== Trypanosoma cruzi TCDM_14114 Iron-sulfur cluster assembly protein ==

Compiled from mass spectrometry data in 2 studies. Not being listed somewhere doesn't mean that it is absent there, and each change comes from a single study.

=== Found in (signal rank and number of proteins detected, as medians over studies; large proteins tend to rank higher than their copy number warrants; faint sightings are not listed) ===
- cultured cells — no. 1500 of 3400 (2 studies, 1300 to 1800)
- cultured cells (Trypanosoma cruzi with Rattus norvegicus) — no. 1900 of 3100 (1 study)

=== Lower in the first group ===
- cell-derived trypomastigotes vs epimastigotes — Trypanosoma cruzi Sylvio X10 cell culture-derived trypomastigotes from infected H9-C2 cardiomyocyte cultures vs Trypanosoma cruzi Sylvio X10 epimastigotes from axenic culture — 1.9× (n=4)